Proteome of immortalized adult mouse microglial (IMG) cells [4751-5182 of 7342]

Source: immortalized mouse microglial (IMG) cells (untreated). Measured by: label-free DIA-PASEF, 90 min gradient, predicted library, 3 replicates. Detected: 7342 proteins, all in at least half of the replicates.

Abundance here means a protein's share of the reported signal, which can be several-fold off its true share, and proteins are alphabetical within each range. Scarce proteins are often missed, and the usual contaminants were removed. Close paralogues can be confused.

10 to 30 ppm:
2410004B18Rik RIKEN cDNA 2410004B18 gene [D6RCI4]
Aagab Alpha- and gamma-adaptin-binding protein p34 [Q8R2R3]
Aatk Serine/threonine-protein kinase LMTK1 [Q80YE4]
Abca3 Phospholipid-transporting ATPase ABCA3 [Q8R420]
Abcb10 ATP-binding cassette sub-family B member 10, mitochondrial [Q9JI39]
Abhd13 Protein ABHD13 [Q80UX8]
Acbd6 Acyl-CoA-binding domain-containing protein 6 [Q9D061]
Adat1 tRNA-specific adenosine deaminase 1 [Q9JHI2]
Aff1 AF4/FMR2 family member 1 [O88573]
Agap1 Arf-GAP with GTPase, ANK repeat and PH domain-containing protein 1 [Q8BXK8]
Agpat1 1-acyl-sn-glycerol-3-phosphate acyltransferase alpha [O35083]
Agpat3 1-acyl-sn-glycerol-3-phosphate acyltransferase gamma [Q9D517]
Ahsa2 Activator of 90 kDa heat shock protein ATPase homolog 2 [Q8N9S3]
Anapc10 Anaphase-promoting complex subunit 10 [Q8K2H6]
Ankrd10 Ankyrin repeat domain-containing protein 10 [Q99LW0]
Ankrd44 Serine/threonine-protein phosphatase 6 regulatory ankyrin repeat subunit B [B2RXR6]
Anln Anillin [Q8K298]
Antxr2 Anthrax toxin receptor 2 [Q6DFX2]
Ap5m1 AP-5 complex subunit mu-1 [Q8BJ63]
Ap5z1 AP-5 complex subunit zeta-1 [Q3U829]
Apbb2 Amyloid beta precursor protein binding family B member 2 [Q9DBR4]
Arf2 ADP-ribosylation factor 2 [Q8BSL7]
Arfgap3 ADP-ribosylation factor GTPase-activating protein 3 [Q9D8S3]
Arfip2 Arfaptin-2 [Q8K221]
Arhgap15 Rho GTPase-activating protein 15 [Q811M1]
Arhgap31 Rho GTPase-activating protein 31 [A6X8Z5]
Arrdc1 Arrestin domain-containing protein 1 [Q99KN1]
Atg12 Ubiquitin-like protein ATG12 [Q9CQY1]
Atg16l1 Autophagy-related protein 16-1 [Q8C0J2]
Atg9a Autophagy-related protein 9A [Q68FE2]
Atm Serine-protein kinase ATM [Q62388]
Atp13a3 Polyamine-transporting ATPase 13A3 [Q5XF89]
Atp6v0a2 V-type proton ATPase 116 kDa subunit a 2 [P15920]
Aven Cell death regulator Aven [Q9D9K3]
B4gat1 Beta-1,4-glucuronyltransferase 1 [Q8BWP8]
Bag3 BAG family molecular chaperone regulator 3 [Q9JLV1]
Bltp2 Bridge-like lipid transfer protein family member 2 [Q5SYL3]
Bltp3b Bridge-like lipid transfer protein family member 3B [A2RSJ4]
Braf Serine/threonine-protein kinase B-raf [P28028]
Brap BRCA1-associated protein [Q99MP8]
Brd7 Bromodomain-containing protein 7 [O88665]
Brd8 Bromodomain-containing protein 8 [Q8R3B7]
Brd9 Bromodomain-containing protein 9 [Q3UQU0]
Bsdc1 BSD domain-containing protein 1 [Q80Y55]
C9orf72 Guanine nucleotide exchange factor C9orf72 homolog [Q6DFW0]
Camsap1 Calmodulin-regulated spectrin-associated protein 1 [A2AHC3]
Capn7 Calpain-7 [Q9R1S8]
Card9 Caspase recruitment domain-containing protein 9 [A2AIV8]
Casc3 Protein CASC3 [Q8K3W3]
Casp7 Caspase-7 [P97864]
Ccdc137 Coiled-coil domain-containing protein 137 [Q8R0K4]
Ccdc187 Coiled-coil domain-containing protein 187 [Q8C5V8]
Ccdc59 Thyroid transcription factor 1-associated protein 26 [Q8R2N0]
Ccdc6 Coiled-coil domain-containing protein 6 [D3YZP9]
Ccna2 Cyclin-A2 [P51943]
Ccnd1 G1/S-specific cyclin-D1 [P25322]
Ccnh Cyclin-H [Q61458]
Ccnl2 Cyclin-L2 [Q9JJA7]
Ccny Cyclin-Y [Q8BGU5]
Cd200r4 Cell surface glycoprotein CD200 receptor 4 [Q6XJV4]
Cd36 Platelet glycoprotein 4 [Q08857]
Cd48 CD48 antigen [P18181]
Cdk5rap1 Mitochondrial tRNA methylthiotransferase CDK5RAP1 [Q8BTW8]
Cdyl Chromodomain Y-like protein [Q9WTK2]
Cerk Ceramide kinase [Q8K4Q7]
Chchd6 MICOS complex subunit Mic25 [Q91VN4]
Chd1l Chromodomain-helicase-DNA-binding protein 1-like [Q9CXF7]
Chfr E3 ubiquitin-protein ligase CHFR [Q810L3]
Cirbp Cold-inducible RNA-binding protein [P60824]
Clcn3 H(+)/Cl(-) exchange transporter 3 [P51791]
Clec12a C-type lectin domain family 12 member A [Q504P2]
Clec4d C-type lectin domain family 4 member D [Q9Z2H6]
Clk4 Dual specificity protein kinase CLK4 [O35493]
Cmbl Carboxymethylenebutenolidase homolog [Q8R1G2]
Cmtm6 CKLF-like MARVEL transmembrane domain-containing protein 6 [Q9CZ69]
Cnot11 CCR4-NOT transcription complex subunit 11 [Q9CWN7]
Cnot7 CCR4-NOT transcription complex subunit 7 [Q60809]
Cnot8 CCR4-NOT transcription complex subunit 8 [Q9D8X5]
Cnot9 CCR4-NOT transcription complex subunit 9 [Q9JKY0]
Cog8 Conserved oligomeric Golgi complex subunit 8 [Q9JJA2]
Commd10 COMM domain-containing protein 10 [Q8JZY2]
Commd3 COMM domain-containing protein 3 [Q63829]
Commd7 COMM domain-containing protein 7 [Q8BG94]
Coq3 Ubiquinone biosynthesis O-methyltransferase, mitochondrial [Q8BMS4]
Cox16 Cytochrome c oxidase assembly protein COX16 homolog, mitochondrial [Q9CR63]
Cpeb4 Cytoplasmic polyadenylation element-binding protein 4 [Q7TN98]
Crbn Protein cereblon [Q8C7D2]
Creld1 Protein disulfide isomerase Creld1 [Q91XD7]
Csad Cysteine sulfinic acid decarboxylase [Q9DBE0]
Csnk1e Casein kinase I isoform epsilon [Q9JMK2]
Cuedc2 CUE domain-containing protein 2 [Q9CXX9]
Cxxc1 CXXC-type zinc finger protein 1 [Q9CWW7]
D17h6s53e Uncharacterized protein C6orf47 homolog [Q9Z1R4]
Daam1 Disheveled-associated activator of morphogenesis 1 [Q8BPM0]
Daxx Death domain-associated protein 6 [O35613]
Dctpp1 dCTP pyrophosphatase 1 [Q9QY93]
Ddx19b RNA helicase [Q8BZY3]
Ddx50 ATP-dependent RNA helicase DDX50 [Q99MJ9]
Deptor DEP domain-containing mTOR-interacting protein [Q570Y9]
Dffa DNA fragmentation factor subunit alpha [O54786]
Dip2a Disco-interacting protein 2 homolog A [Q8BWT5]
Dmac2 Distal membrane-arm assembly complex protein 2 [Q9D7K5]
Dna2 DNA replication ATP-dependent helicase/nuclease DNA2 [Q6ZQJ5]
Dnajb4 DnaJ homolog subfamily B member 4 [Q9D832]
Dnph1 5-hydroxymethyl-dUMP N-hydrolase [Q80VJ3]
Dok3 Docking protein 3 [Q9QZK7]
Dpf1 Zinc finger protein neuro-d4 [Q9QX66]
Dph2 2-(3-amino-3-carboxypropyl)histidine synthase subunit 2 [Q9CR25]
Dph6 Diphthine--ammonia ligase [Q9CQ28]
Dsp Desmoplakin [E9Q557]
Dtnbp1 Dysbindin [Q91WZ8]
Dusp11 RNA/RNP complex-1-interacting phosphatase [Q6NXK5]
Dusp12 Dual specificity protein phosphatase 12 [Q9D0T2]
Ebpl Emopamil-binding protein-like [Q9D0P0]
Eef2k Eukaryotic elongation factor 2 kinase [O08796]
Efr3a Protein EFR3 homolog A [Q8BG67]
Eif2ak4 eIF-2-alpha kinase GCN2 [Q9QZ05]
Elp6 Elongator complex protein 6 [Q8BK75]
Endog Endonuclease G, mitochondrial [O08600]
Ep400 E1A-binding protein p400 [Q8CHI8]
Erg28 Ergosterol biosynthetic protein 28 homolog [Q9ERY9]
Eri3 ERI1 exoribonuclease 3 [Q8C460]
Erlec1 Endoplasmic reticulum lectin 1 [Q8VEH8]
Ern1 Serine/threonine-protein kinase/endoribonuclease IRE1 [Q9EQY0]
Etnk1 Ethanolamine kinase 1 [Q9D4V0]
Exoc5 Exocyst complex component 5 [Q3TPX4]
Fam219a Protein FAM219A [Q9D772]
Fam234a Protein FAM234A [Q8C0Z1]
Fam234b Protein FAM234B [Q8BYI8]
Fbxo38 F-box only protein 38 [Q8BMI0]
Fbxo6 F-box only protein 6 [Q9QZN4]
Fbxw11 F-box/WD repeat-containing protein 11 [Q5SRY7]
Fcgr1 High affinity immunoglobulin gamma Fc receptor I [P26151]
Flrt2 Leucine-rich repeat transmembrane protein FLRT2 [Q8BLU0]
Fnip1 Folliculin-interacting protein 1 [Q68FD7]
Fnip2 Folliculin-interacting protein 2 [Q80TD3]
Fnta Protein farnesyltransferase/geranylgeranyltransferase type-1 subunit alpha [Q61239]
Focad Focadhesin [A2AKG8]
Foxj3 Forkhead box protein J3 [Q8BUR3]
Fuca2 Plasma alpha-L-fucosidase [Q99KR8]
Gab2 GRB2-associated-binding protein 2 [Q9Z1S8]
Gabpb1 GA-binding protein subunit beta-1 [Q00420]
Gcc1 GRIP and coiled-coil domain-containing protein 1 [Q9D4H2]
Gcc2 GRIP and coiled-coil domain-containing protein 2 [Q8CHG3]
Gda Guanine deaminase [Q9R111]
Gga2 ADP-ribosylation factor-binding protein GGA2 [Q6P5E6]
Gid4 Glucose-induced degradation protein 4 homolog [Q9CPY6]
Gins4 DNA replication complex GINS protein SLD5 [Q99LZ3]
Glipr2 Golgi-associated plant pathogenesis-related protein 1 [Q9CYL5]
Gmeb2 Glucocorticoid modulatory element-binding protein 2 [P58929]
Golga4 Golgin subfamily A member 4 [Q91VW5]
Golim4 Golgi integral membrane protein 4 [Q8BXA1]
Golm1 Golgi membrane protein 1 [Q91XA2]
Gpat4 Glycerol-3-phosphate acyltransferase 4 [Q8K2C8]
Gpatch1 G patch domain-containing protein 1 [Q9DBM1]
Gstm5 Glutathione S-transferase Mu 5 [P48774]
H1-1 Histone H1.1 [P43275]
Hcfc2 Host cell factor 2 [Q9D968]
Hdac8 Histone deacetylase 8 [Q8VH37]
Helz2 3'-5' exoribonuclease HELZ2 [E9QAM5]
Hira Protein HIRA [Q61666]
Hspbap1 HSPB1-associated protein 1 [Q8BK58]
Hvcn1 Voltage-gated hydrogen channel 1 [Q3U2S8]
Icmt Protein-S-isoprenylcysteine O-methyltransferase [Q9EQK7]
Ifi211/Ifi205a Interferon-activable protein 211 [P0DOV1]
Igbp1 Immunoglobulin-binding protein 1 [Q61249]
Ikbke Inhibitor of nuclear factor kappa-B kinase subunit epsilon [Q9R0T8]
Ikzf5 Zinc finger protein Pegasus [Q8BU00]
Il16 Pro-interleukin-16 [O54824]
Ing5 Inhibitor of growth protein 5 [Q9D8Y8]
Ino80c INO80 complex subunit C [Q8BHA0]
Ipo13 Importin-13 [Q8K0C1]
Iqsec1 IQ motif and SEC7 domain-containing protein 1 [Q8R0S2]
Irf2 Interferon regulatory factor 2 [P23906]
Kbtbd4 Kelch repeat and BTB domain-containing protein 4 [Q8R179]
Kcnk6 Potassium channel subfamily K member 6 [Q3TBV4]
Kcnn4 Intermediate conductance calcium-activated potassium channel protein 4 [O89109]
Kdm2b Lysine-specific demethylase 2B [Q6P1G2]
Kdm5a Lysine-specific demethylase 5A [Q3UXZ9]
Kif1b Kinesin-like protein KIF1B [Q60575]
Kif22 Kinesin-like protein KIF22 [Q3V300]
Kifbp KIF-binding protein [Q6ZPU9]
Kifc3 Kinesin-like protein KIFC3 [O35231]
Klhl25 Kelch-like protein 25 [Q8R2P1]
Kmt5c Histone-lysine N-methyltransferase KMT5C [Q6Q783]
Lemd2 LEM domain-containing protein 2 [Q6DVA0]
Lias Lipoyl synthase, mitochondrial [Q99M04]
Lipe Hormone-sensitive lipase [P54310]
Lipt1 Lipoyl amidotransferase LIPT1, mitochondrial [Q8VCM4]
Lipt2 Octanoyl-[acyl-carrier-protein]:protein N-octanoyltransferase LIPT2, mitochondrial [Q9D009]
Llgl1 Lethal(2) giant larvae protein homolog 1 [Q80Y17]
Lrrc8d Volume-regulated anion channel subunit LRRC8D [Q8BGR2]
Lyrm4 LYR motif-containing protein 4 [Q8K215]
Madd MAP kinase-activating death domain protein [Q80U28]
Mak Serine/threonine-protein kinase MAK [Q04859]
Map2k7 Dual specificity mitogen-activated protein kinase kinase 7 [Q8CE90]
Mapda N6-Methyl-AMP deaminase [Q80SY6]
Mapk7 Mitogen-activated protein kinase 7 [Q9WVS8]
Mark3 MAP/microtubule affinity-regulating kinase 3 [Q03141]
Mcrs1 Microspherule protein 1 [Q99L90]
Mdp1 Magnesium-dependent phosphatase 1 [Q9D967]
Meak7 MTOR-associated protein MEAK7 [Q8K0P3]
Med14 Mediator of RNA polymerase II transcription subunit 14 [A2ABV5]
Med27 Mediator of RNA polymerase II transcription subunit 27 [Q9DB40]
Med4 Mediator of RNA polymerase II transcription subunit 4 [Q9CQA5]
Mettl14 N(6)-adenosine-methyltransferase non-catalytic subunit METTL14 [Q3UIK4]
Mfn2 Mitofusin-2 [Q80U63]
Mia2 Melanoma inhibitory activity protein 2 [Q91ZV0]
Mideas Mitotic deacetylase-associated SANT domain protein [E9Q2I4]
Miga2 Mitoguardin 2 [Q8BK03]
Mindy3 Ubiquitin carboxyl-terminal hydrolase MINDY-3 [Q9CV28]
Mknk1 MAP kinase-interacting serine/threonine-protein kinase 1 [O08605]
Mnat1 CDK-activating kinase assembly factor MAT1 [P51949]
Mon1b Vacuolar fusion protein MON1 homolog B [Q8BMQ8]
Mphosph6 M-phase phosphoprotein 6 [Q9D1Q1]
Mprip Myosin phosphatase Rho-interacting protein [P97434]
Mrpl33 Large ribosomal subunit protein bL33m [Q9CQP0]
Mrtfb Myocardin-related transcription factor B [P59759]
Msi2 RNA-binding protein Musashi homolog 2 [Q920Q6]
Mtf2 Metal-response element-binding transcription factor 2 [Q02395]
Mtif3 Translation initiation factor IF-3, mitochondrial [Q9CZD5]
Mtmr1 Phosphatidylinositol-3-phosphate phosphatase MTMR1 [Q9Z2C4]
Mtmr3 Phosphatidylinositol-3,5-bisphosphate 3-phosphatase MTMR3 [Q8K296]
Myo9b Unconventional myosin-IXb [A0A1D5RLD1]
Nab2 NGFI-A-binding protein 2 [Q61127]
Nbeal2 Neurobeachin-like protein 2 [Q6ZQA0]
Ncapd3 Condensin-2 complex subunit D3 [Q6ZQK0]
Ncor2 Nuclear receptor corepressor 2 [Q9WU42]
Ndst1 Bifunctional heparan sulfate N-deacetylase/N-sulfotransferase 1 [Q3UHN9]
Ndufab1 Acyl carrier protein, mitochondrial [Q9CR21]
Nfat5 Nuclear factor of activated T-cells 5 [Q9WV30]
Nfx1 Transcriptional repressor NF-X1 [B1AY10]
Nme3 Nucleoside diphosphate kinase 3 [Q9WV85]
Nme7 Nucleoside diphosphate kinase homolog 7 [Q9QXL8]
Nrde2 Nuclear exosome regulator NRDE2 [Q80XC6]
Nrp1 Neuropilin-1 [P97333]
Nsd3 Histone-lysine N-methyltransferase NSD3 [Q6P2L6]
Ntpcr Cancer-related nucleoside-triphosphatase homolog [Q9CQA9]
Nudt16l1 Tudor-interacting repair regulator protein [Q8VHN8]
Nup42 Nucleoporin NUP42 [Q8CIC2]
Orc4 Origin recognition complex subunit 4 [O88708]
Pafah1b3 Platelet-activating factor acetylhydrolase IB subunit alpha1 [Q61205]
Pak1 Serine/threonine-protein kinase PAK 1 [O88643]
Pam16 Mitochondrial import inner membrane translocase subunit TIM16 [Q9CQV1]
Pan2 PAN2-PAN3 deadenylation complex catalytic subunit Pan2 [Q8BGF7]
Pcf11 Pre-mRNA cleavage complex 2 protein Pcf11 [G3X9Z4]
Pdcd2l Programmed cell death protein 2-like [Q8C5N5]
Pdlim7 PDZ and LIM domain protein 7 [Q3TJD7]
Pdp1 [Pyruvate dehydrogenase [acetyl-transferring]]-phosphatase 1, mitochondrial [Q3UV70]
Pdzd8 PDZ domain-containing protein 8 [B9EJ80]
Pex1 Peroxisomal ATPase PEX1 [Q5BL07]
Pfdn1 Prefoldin subunit 1 [Q9CWM4]
Pfkfb3 6-phosphofructo-2-kinase/fructose-2,6-biphosphatase 3 [A2AUP1]
Pfkfb4 6-phosphofructo-2-kinase/fructose-2,6-bisphosphatase 4 [Q6DTY7]
Phkb Phosphorylase b kinase regulatory subunit beta [Q7TSH2]
Pi4k2b Phosphatidylinositol 4-kinase type 2-beta [Q8CBQ5]
Pias2 E3 SUMO-protein ligase PIAS2 [Q8C5D8]
Pikfyve 1-phosphatidylinositol 3-phosphate 5-kinase [Q9Z1T6]
Plekhm1 Pleckstrin homology domain-containing family M member 1 [Q7TSI1]
Plekho1 Pleckstrin homology domain-containing family O member 1 [Q9JIY0]
Plxnc1 Plexin-C1 [Q9QZC2]
Pnisr Arginine/serine-rich protein PNISR [A2AJT4]
Pole3 DNA polymerase epsilon subunit 3 [Q9JKP7]
Polr1h DNA-directed RNA polymerase I subunit RPA12 [Q791N7]
Polr2m DNA-directed RNA polymerase II subunit GRINL1A [Q6P6I6]
Pou2f1 POU domain, class 2, transcription factor 1 [P25425]
Pptc7 Protein phosphatase PTC7 homolog [Q6NVE9]
Prcc Papillary Renal Cell carcinoma (Translocation-associated) [Q9EQC8]
Prkcb Protein kinase C beta type [P68404]
Prorsd1 Prolyl-tRNA synthetase associated domain-containing protein 1 [Q9D820]
Prpf39 Pre-mRNA-processing factor 39 [Q8K2Z2]
Prune1 Exopolyphosphatase PRUNE1 [Q8BIW1]
Pstk L-seryl-tRNA(Sec) kinase [Q8BP74]
Ptcd1 Pentatricopeptide repeat-containing protein 1, mitochondrial [Q8C2E4]
Ptdss2 Phosphatidylserine synthase 2 [Q9Z1X2]
Ptpn9 Tyrosine-protein phosphatase non-receptor type 9 [O35239]
Pus3 tRNA pseudouridine(38/39) synthase [Q9JI38]
Q9CRC3 UPF0235 protein C15orf40 homolog
R3hcc1l Coiled-coil domain-containing protein R3HCC1L [Q8BJM3]
Rab20 Ras-related protein Rab-20 [P35295]
Rab22a Ras-related protein Rab-22A [P35285]
Rab23 Ras-related protein Rab-23 [P35288]
Racgap1 Rac GTPase-activating protein 1 [Q9WVM1]
Rad17 Cell cycle checkpoint protein RAD17 [Q6NXW6]
Raph1 Ras association (RalGDS/AF-6) and pleckstrin homology domains 1 [F2Z3U3]
Rbl1 Retinoblastoma-like protein 1 [Q64701]
Rcor3 REST corepressor 3 [Q6PGA0]
Recql ATP-dependent DNA helicase Q1 [Q9Z129]
Retreg3 Reticulophagy regulator 3 [Q9CQV4]
Rexo1 RNA exonuclease 1 homolog [Q7TT28]
Rft1 Man(5)GlcNAc(2)-PP-dolichol translocation protein RFT1 [Q8C3B8]
Rgs14 Regulator of G-protein signaling 14 [P97492]
Ripk3 Receptor-interacting serine/threonine-protein kinase 3 [Q9QZL0]
Rlim E3 ubiquitin-protein ligase RLIM [Q9WTV7]
Rnasel 2-5A-dependent ribonuclease [Q05921]
Rnf41 E3 ubiquitin-protein ligase NRDP1 [Q8BH75]
rp9 Retinitis pigmentosa 9 protein homolog [P97762]
Rps6kc1 Ribosomal protein S6 kinase delta-1 [Q8BLK9]
Rras Ras-related protein R-Ras [P10833]
Rreb1 Ras-responsive element-binding protein 1 [Q3UH06]
Rrm2 Ribonucleoside-diphosphate reductase subunit M2 [P11157]
Rsbn1 Lysine-specific demethylase 9 [Q80T69]
Rsbn1l Round spermatid basic protein 1-like [D3Z0K6]
Sc5d Lathosterol oxidase [O88822]
Sdf4 45 kDa calcium-binding protein [Q61112]
Secisbp2 Selenocysteine insertion sequence-binding protein 2 [Q3U1C4]
Selenop Selenoprotein P [P70274]
Sephs2 Selenide, water dikinase 2 [P97364]
Sfswap Splicing factor, suppressor of white-apricot homolog [Q3USH5]
Sh3bgrl2 SH3 domain-binding glutamic acid-rich-like protein 2 [Q8BG73]
Sh3bp2 SH3 domain-binding protein 2 [Q06649]
Sh3pxd2a SH3 and PX domain-containing protein 2A [O89032]
Sharpin Sharpin [Q91WA6]
Shkbp1 SH3KBP1-binding protein 1 [Q6P7W2]
Sirt6 NAD-dependent protein deacylase sirtuin-6 [P59941]
Sirt7 NAD-dependent protein deacetylase sirtuin-7 [Q8BKJ9]
Slbp Histone RNA hairpin-binding protein [P97440]
Slc20a1 Sodium-dependent phosphate transporter 1 [Q61609]
Slc25a16 Solute carrier family 25 member 16 [Q8C0K5]
Slc25a30 Kidney mitochondrial carrier protein 1 [Q9CR58]
Slc28a2 Sodium/nucleoside cotransporter 2 [O88627]
Slc30a9 Proton-coupled zinc antiporter SLC30A9, mitochondrial [Q5IRJ6]
Slc6a12 Sodium- and chloride-dependent betaine transporter [P31651]
Slc7a11 Cystine/glutamate transporter [Q9WTR6]
Slc9a6 Sodium/hydrogen exchanger 6 [A1L3P4]
Slfn2 Schlafen family member 2 [Q9Z0I6]
Slfn9 Schlafen family member 9 [B1ARD6]
Slmap Sarcolemmal membrane-associated protein [Q3URD3]
Smad1 Mothers against decapentaplegic homolog 1 [P70340]
Smarcd1 SWI/SNF-related matrix-associated actin-dependent regulator of chromatin subfamily D member 1 [Q61466]
Smg1 Serine/threonine-protein kinase SMG1 [Q8BKX6]
Smg7 Nonsense-mediated mRNA decay factor SMG7 [Q5RJH6]
Smpd2 Sphingomyelin phosphodiesterase 2 [O70572]
Snap47 Synaptosomal-associated protein 47 [Q8R570]
Snupn Snurportin-1 [Q80W37]
Snx29 Sorting nexin-29 [Q9D3S3]
Sorbs1 Sorbin and SH3 domain-containing protein 1 [Q62417]
Sos1 Son of sevenless homolog 1 [Q62245]
Sowahc Ankyrin repeat domain-containing protein SOWAHC [Q8C0J6]
Spin1 Spindlin-1 [Q61142]
Spn Leukosialin [P15702]
Srp19 Signal recognition particle 19 kDa protein [Q9D7A6]
Srxn1 Sulfiredoxin-1 [Q9D975]
St3gal1 CMP-N-acetylneuraminate-beta-galactosamide-alpha-2,3-sialyltransferase 1 [P54751]
Stambp STAM-binding protein [Q9CQ26]
Stard5 StAR-related lipid transfer protein 5 [Q9EPQ7]
Stk10 Serine/threonine-protein kinase 10 [O55098]
Stk25 Serine/threonine-protein kinase 25 [Q9Z2W1]
Strip1 Striatin-interacting protein 1 [Q8C079]
Stx18 Syntaxin-18 [Q8VDS8]
Suv39h2 Histone-lysine N-methyltransferase SUV39H2 [Q9EQQ0]
Taf1c TATA box-binding protein-associated factor RNA polymerase I subunit C [Q6PDZ2]
Taf5 Transcription initiation factor TFIID subunit 5 [Q8C092]
Taf6 Transcription initiation factor TFIID subunit 6 [Q62311]
Taf9 Transcription initiation factor TFIID subunit 9 [Q8VI33]
Tanc1 Protein TANC1 [Q0VGY8]
Taok1 Serine/threonine-protein kinase TAO1 [Q5F2E8]
Taok2 Serine/threonine-protein kinase TAO2 [Q6ZQ29]
Tasor Protein TASOR [Q69ZR9]
Tbc1d1 TBC1 domain family member 1 [Q60949]
Tcf25 Ribosome quality control complex subunit TCF25 [Q8R3L2]
Tdp2 Tyrosyl-DNA phosphodiesterase 2 [Q9JJX7]
Tec Tyrosine-protein kinase Tec [P24604]
Tent2 Poly(A) RNA polymerase GLD2 [Q91YI6]
Tfb1m Dimethyladenosine transferase 1, mitochondrial [Q8JZM0]
Tha1 L-threonine aldolase [Q6XPS7]
Thtpa Thiamine-triphosphatase [Q8JZL3]
Timm9 Mitochondrial import inner membrane translocase subunit Tim9 [Q9WV98]
Tipin TIMELESS-interacting protein [Q91WA1]
Tmem126b Complex I assembly factor TMEM126B, mitochondrial [Q9D1R1]
Tmem147 BOS complex subunit TMEM147 [Q9CQG6]
Tmem181a Transmembrane protein 181A [A0A338P7C9]
Tmem223 Transmembrane protein 223 [Q9CQE2]
Tmem237 Transmembrane protein 237 [Q3V0J1]
Tmem259 Membralin [Q8CIV2]
Tmem97 Sigma intracellular receptor 2 [Q8VD00]
Tmod1 Tropomodulin-1 [P49813]
Tmppe Transmembrane protein with metallophosphoesterase domain [D3Z286]
Topbp1 DNA topoisomerase 2-binding protein 1 [Q6ZQF0]
Tprg1l Tumor protein p63-regulated gene 1-like protein [Q9DBS2]
Tprkb EKC/KEOPS complex subunit Tprkb [Q8QZZ7]
Tpx2 Targeting protein for Xklp2 [A2APB8]
Traf7 E3 ubiquitin-protein ligase TRAF7 [Q922B6]
Trappc9 Trafficking protein particle complex subunit 9 [Q3U0M1]
Trim14 Tripartite motif-containing protein 14 [Q8BVW3]
Trim16 Tripartite motif-containing protein 16 [Q99PP9]
Trmt11 tRNA (guanine(10)-N(2))-methyltransferase TRMT11 [Q9CWH5]
Trpc4 Short transient receptor potential channel 4 [Q9QUQ5]
Tsc22d4 TSC22 domain family protein 4 [Q9EQN3]
Tspan4 Tetraspanin-4 [Q9DCK3]
Tubgcp3 Gamma-tubulin complex component 3 [P58854]
Tut4 Terminal uridylyltransferase 4 [B2RX14]
Tysnd1 Peroxisomal leader peptide-processing protease [Q9DBA6]
Uap1 UDP-N-acetylhexosamine pyrophosphorylase [Q91YN5]
Ubap1 Ubiquitin-associated protein 1 [Q8BH48]
Ubn2 Ubinuclein-2 [Q80WC1]
Uckl1 Uridine-cytidine kinase-like 1 [Q91YL3]
Uqcc2 Ubiquinol-cytochrome c reductase complex assembly factor 2 [Q9CQY6]
Uros Uroporphyrinogen-III synthase [P51163]
Usf2 Upstream stimulatory factor 2 [Q64705]
Usp34 Ubiquitin carboxyl-terminal hydrolase 34 [Q6ZQ93]
Usp45 Ubiquitin carboxyl-terminal hydrolase 45 [Q8K387]
Vav3 Guanine nucleotide exchange factor VAV3 [Q9R0C8]
Vezf1 Vascular endothelial zinc finger 1 [Q5SXC4]
Vps37a Vacuolar protein sorting-associated protein 37A [Q8CHS8]
Wdr62 WD repeat-containing protein 62 [Q3U3T8]
Wdr83 WD repeat domain-containing protein 83 [Q9DAJ4]
Wdr89 WD repeat-containing protein 89 [Q9D0R9]
Wipf1 WAS/WASL-interacting protein family member 1 [Q8K1I7]
Xpc DNA repair protein complementing XP-C cells homolog [P51612]
Xpr1 Solute carrier family 53 member 1 [Q9Z0U0]
Zc3h3 Zinc finger CCCH domain-containing protein 3 [Q8CHP0]
Zcchc7 Zinc finger CCHC domain-containing protein 7 [B1AX39]
Zcchc9 Zinc finger CCHC domain-containing protein 9 [Q8R1J3]
Zdhhc20 Palmitoyltransferase ZDHHC20 [Q5Y5T1]
Zfc3h1 Zinc finger, C3H1-type-containing [B2RT41]
Zfp444 Zinc finger protein 444 [Q3TDV8]
Zfp729a Zinc finger protein 729a [Q4QQP3]
Zfp850 Zinc finger protein 850 [J3QPC5]
Zfp869 Zinc finger protein 869 [Q9DC47]
Zfp871 Zinc finger protein 871 [G5E905]
Zfyve16 Zinc finger FYVE domain-containing protein 16 [Q80U44]
Zfyve19 Abscission/NoCut checkpoint regulator [Q9DAZ9]
Zfyve21 Zinc finger FYVE domain-containing protein 21 [Q8VCM3]
Zmym3 Zinc finger MYM-type protein 3 [Q9JLM4]
Znf467 Zinc finger protein 467 [Q8JZL0]
Znf516 Zinc finger protein 516 [Q7TSH3]
Znf687 Zinc finger protein 687 [Q9D2D7]
Znf827 Zinc finger protein 827 [Q505G8]
Znf865 Zinc finger protein 865 [Q3U3I9]
Zng1 Zinc-regulated GTPase metalloprotein activator 1 [Q8VEH6]
Znrf2 E3 ubiquitin-protein ligase ZNRF2 [Q71FD5]